Title: Mus musculus Slirp SRA stem-loop-interacting RNA-binding protein, mitochondrial [Q9D8T7] (entries 1 to 165 of 331)

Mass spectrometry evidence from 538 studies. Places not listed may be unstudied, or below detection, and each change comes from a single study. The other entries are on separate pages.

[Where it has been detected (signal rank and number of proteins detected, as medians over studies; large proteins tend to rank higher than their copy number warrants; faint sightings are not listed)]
* intestinal crypts | rank 280 of 4100 (1 study)
* Neuro-2a cells | rank 590 of 5200 (4 studies, 400 to 1000)
* right ventricle | rank 600 of 4900 (3 studies, 540 to 980)
* small cell lung cancer cells | rank 680 of 5700 (1 study)
* cardiomyocytes | rank 670 of 5500 (3 studies, 500 to 720)
* orthotopic ovarian tumor | rank 320 of 930 (1 study)
* left ventricle | rank 760 of 4700 (6 studies, 540 to 1400)
* intestinal epithelial cells | rank 950 of 7300 (1 study)
* hepatocytes | rank 820 of 5300 (4 studies, 520 to 4300)
* hematopoietic progenitor cells | rank 990 of 6600 (1 study)
* heart | rank 750 of 3700 (30 studies, middle half 560 to 1200)
* pancreatic cancer organoids | rank 920 of 5100 (1 study)
* skeletal muscle fibers | rank 570 of 1800 (1 study)
* pancreatic cancer cells | rank 1100 of 7100 (1 study)
* CGR8 cells | rank 1000 of 6000 (1 study)
* left atrium | rank 970 of 5300 (2 studies, 960 to 980)
* primary myoblasts | rank 1000 of 5000 (2 studies, 780 to 1300)
* right atrium | rank 1100 of 5500 (2 studies, 930 to 1200)
* Hoxb8 progenitor cells | rank 1000 of 4800 (1 study)
* adipose tissue | rank 1200 of 6500 (1 study)
* olfactory bulb | rank 900 of 3600 (1 study)
* renal proximal tubule cells | rank 680 of 2000 (1 study)
* BMA3.1A7 cells | rank 1100 of 5500 (1 study)
* brown adipose tissue | rank 1000 of 4600 (9 studies, middle half 920 to 1700)
* LM3 cells | rank 1200 of 5800 (1 study)
* gastruloids | rank 1200 of 5000 (1 study)
* soleus muscle | rank 1100 of 4500 (6 studies, 810 to 1600)
* rectus femoris muscle | rank 850 of 2700 (1 study)
* kidney medullary cells | rank 1100 of 4200 (1 study)
* jejunum | rank 1400 of 6700 (2 studies, 1200 to 1600)
* cancer-associated fibroblasts | rank 1300 of 5500 (1 study)
* Hepa 1-6 cells | rank 1300 of 6100 (2 studies, 1200 to 1400)
* colon absorptive progenitor cells | rank 700 of 1600 (1 study)
* muscle-tendon junction | rank 1000 of 3400 (1 study)
* mIMCD-3 cells | rank 1300 of 5100 (2 studies, 1200 to 1400)
* Purkinje cells | rank 920 of 2600 (1 study)
* immortalized bone marrow-derived macrophages | rank 1200 of 4400 (5 studies, 530 to 2600)
* reprogrammed hepatocytes | rank 1100 of 3800 (1 study)
* Y1 cells | rank 1100 of 3400 (1 study)
* quadriceps muscle | rank 1100 of 3100 (3 studies, 920 to 1600)
* hippocampal neurons | rank 1700 of 8000 (1 study)
* colon crypt stem cells | rank 780 of 1600 (1 study)
* lung adenocarcinoma cells | rank 1400 of 5500 (1 study)
* CD8+ T cells | rank 1600 of 6500 (11 studies, middle half 1300 to 2500)
* intestinal organoids | rank 1300 of 4600 (3 studies, 1200 to 1800)
* EpH4 cells | rank 850 of 1800 (1 study)
* neural stem cells | rank 1300 of 4000 (3 studies, 1200 to 4800)
* heart left ventricle | rank 1100 of 2900 (7 studies, 490 to 3300)
* mast cells | rank 1700 of 6600 (1 study)
* astrocytes | rank 1700 of 6800 (2 studies, 1600 to 1800)
* CD4+ T cells | rank 1700 of 6600 (6 studies, 1000 to 3400)
* gastrocnemius muscle | rank 1200 of 3100 (6 studies, 960 to 1800)
* embryonic cerebral cortex | rank 1600 of 6200 (2 studies, 1600 to 1700)
* ovary | rank 1800 of 6900 (2 studies, 1400 to 2100)
* primary hepatocytes | rank 1500 of 4900 (2 studies, 920 to 2100)
* colon enterocytes | rank 820 of 1500 (1 study)
* kidney tubules | rank 1700 of 6100 (2 studies, 1500 to 1800)
* NIH-3T3 cells | rank 1500 of 4900 (7 studies, 1100 to 2200)
* preCFU-E bone marrow progenitors | rank 1400 of 4400 (1 study)
* cerebral cortex | rank 1800 of 6500 (10 studies, middle half 1400 to 2500)
* kidney | rank 1600 of 5100 (22 studies, middle half 1200 to 2200)
* somites | rank 1900 of 7500 (1 study)
* glomerulus | rank 1800 of 6200 (4 studies, 1600 to 2700)
* J774A.1 cells | rank 1700 of 5900 (1 study)
* embryonic fibroblasts | rank 1700 of 5500 (21 studies, middle half 1300 to 2100)
* osteoclasts | rank 1300 of 3400 (1 study)
* anterior presomitic mesoderm | rank 2000 of 7500 (1 study)
* intestine | rank 2000 of 7600 (3 studies, 1300 to 2600)
* MEF cells | rank 1600 of 5100 (1 study)
* circle of Willis | rank 1500 of 4000 (1 study)
* BV-2 cells | rank 1800 of 6100 (4 studies, 720 to 2300)
* pancreatic epithelial cells | rank 1700 of 5400 (1 study)
* blood progenitor cells | rank 2100 of 8300 (1 study)
* small intestine | rank 2000 of 6900 (1 study)
* skeletal muscle | rank 1400 of 3500 (12 studies, middle half 1300 to 1500)
* Ba/F3 cells | rank 1700 of 4900 (3 studies, 1200 to 1800)
* colon (Mus musculus with Citrobacter rodentium) | rank 1600 of 4700 (1 study)
* neuroblastoma tumor | rank 2200 of 8200 (2 studies)
* tibialis anterior muscle | rank 1100 of 2000 (3 studies, 1000 to 1900)
* Hoxb8-derived macrophages | rank 1700 of 5100 (2 studies, 1200 to 2300)
* small intestine epithelium | rank 1600 of 4200 (2 studies, 940 to 2200)
* pluripotent stem cells | rank 2000 of 7000 (1 study)
* gonadal white adipocytes | rank 2100 of 7600 (1 study)
* embryonic stem cells | rank 1700 of 4900 (22 studies, middle half 1400 to 2400)
* cardiac outflow tract | rank 2000 of 6200 (1 study)
* liver | rank 1800 of 5100 (71 studies, middle half 1200 to 2300)
* immortalized macrophages | rank 1500 of 3400 (2 studies, 560 to 2400)
* GT1-7 cells | rank 1500 of 3700 (1 study)
* cortical neurons | rank 1900 of 5800 (6 studies, 710 to 5300)
* spermatogonia | rank 2000 of 5900 (2 studies, 1700 to 2300)
* cecum | rank 1700 of 4200 (1 study)
* bone marrow inflammatory monocytes | rank 2100 of 6700 (1 study)
* Pfa1 embryonic fibroblasts | rank 1300 of 2800 (1 study)
* spermatocytes | rank 2200 of 7000 (1 study)
* retinal progenitor cells | rank 1800 of 4700 (1 study)
* spinal cord stem cell cultures | rank 1800 of 4900 (1 study)
* posterior presomitic mesoderm | rank 2300 of 7400 (1 study)
* ML-1 cells | rank 2200 of 7000 (1 study)
* bone marrow-derived dendritic cells (Mus musculus with Murine coronavirus) | rank 1400 of 2600 (1 study)
* stomach | rank 2400 of 7700 (3 studies, 2200 to 2800)
* iKras PDAC cells | rank 1900 of 5100 (1 study)
* C2C12 myotubes | rank 1700 of 3800 (3 studies, 300 to 2000)
* AML cells | rank 2100 of 5600 (1 study)
* bone marrow-derived macrophages (Mus musculus with Mycobacterium avium) | rank 1300 of 2100 (1 study)
* cultured microglia | rank 2400 of 7000 (1 study)
* E0771 cells | rank 2200 of 6000 (1 study)
* spinal cord | rank 2000 of 5100 (2 studies, 1900 to 2100)
* epididymal white adipose tissue | rank 2100 of 5500 (4 studies, 1200 to 3000)
* testis | rank 2400 of 7200 (5 studies, 500 to 3500)
* proximal colon | rank 2200 of 5900 (1 study)
* liver-recruited macrophages | rank 1900 of 4600 (1 study)
* distal colon | rank 2200 of 6000 (1 study)
* AML12 cells | rank 1900 of 4100 (3 studies)
* colon | rank 1800 of 3900 (9 studies, middle half 1700 to 2600)
* sublingual gland | rank 1800 of 3900 (1 study)
* ileum | rank 2300 of 6100 (1 study)
* thoracic aorta | rank 2600 of 7900 (1 study)
* lung tumor | rank 2200 of 5500 (1 study)
* femur | rank 2300 of 6200 (1 study)
* muscle | rank 1800 of 3500 (2 studies, 1700 to 1800)
* bone marrow-derived dendritic cells | rank 1600 of 2900 (2 studies, 1300 to 1900)
* embryo | rank 2300 of 5700 (1 study)
* preMegE bone marrow progenitors | rank 2000 of 4200 (1 study)
* submandibular gland | rank 1900 of 3900 (1 study)
* colon epithelium (Mus musculus with Citrobacter rodentium) | rank 2400 of 6300 (1 study)
* fibroblasts | rank 2500 of 6400 (2 studies, 1900 to 3000)
* blastocyst | rank 2200 of 5100 (2 studies, 1800 to 2600)
* bone marrow monocytes | rank 2000 of 4100 (1 study)
* brainstem | rank 1800 of 3300 (1 study)
* brain | rank 2400 of 5800 (26 studies, middle half 2000 to 2800)
* round spermatids | rank 2700 of 7000 (1 study)
* induced regulatory T cells | rank 2000 of 3800 (1 study)
* cerebellum | rank 2400 of 5500 (7 studies, 280 to 4100)
* hippocampus | rank 2200 of 4500 (25 studies, middle half 1800 to 2500)
* retina | rank 2500 of 6100 (5 studies, 580 to 4900)
* head | rank 2500 of 5800 (1 study)
* pelvis | rank 2600 of 6100 (1 study)
* cortico-hippocampal neurons | rank 2000 of 3800 (1 study)
* naive CD4+ T cells | rank 1800 of 3100 (1 study)
* hepatoma cells | rank 3100 of 8600 (1 study)
* activated B cells | rank 3000 of 7800 (2 studies, 2900 to 3000)
* forearm bone | rank 2700 of 6400 (1 study)
* activated splenocytes | rank 2400 of 5000 (1 study)
* large intestine | rank 2900 of 7300 (1 study)
* colon epithelial cells | rank 2300 of 4700 (4 studies, 1000 to 2900)
* RAW264.7 cells | rank 2500 of 5300 (3 studies, 1300 to 3200)
* bEnd.3 cells | rank 2500 of 5300 (2 studies)
* diaphragm | rank 2700 of 6100 (1 study)
* Pfa1 cells | rank 2200 of 4100 (1 study)
* brain endothelial cells | rank 2200 of 4300 (5 studies, 1100 to 3500)
* spinal cord neural stem cells | rank 2500 of 5400 (1 study)
* mixed forebrain culture | rank 2000 of 3300 (1 study)
* T cells | rank 2800 of 6100 (3 studies, 2200 to 3700)
* spleen | rank 3300 of 8200 (6 studies, 2200 to 3900)
* muscle satellite cells | rank 1900 of 2700 (1 study)
* hypothalamus | rank 2800 of 6200 (4 studies, 2400 to 3400)
* splenic red pulp macrophages | rank 2900 of 6400 (1 study)
* NCU10K cells | rank 2200 of 3600 (1 study)
* tendon | rank 2200 of 3600 (1 study)
* MutuDC cells | rank 2900 of 6400 (1 study)
* IMG microglial cells | rank 3300 of 7700 (2 studies, 2000 to 4500)
* corpus callosum | rank 2700 of 5100 (2 studies, 2500 to 2800)
* bone marrow | rank 3300 of 7600 (2 studies, 2500 to 4000)
* cortex | rank 2800 of 5400 (2 studies, 2400 to 3100)
* visceral adipose tissue | rank 3500 of 8700 (1 study)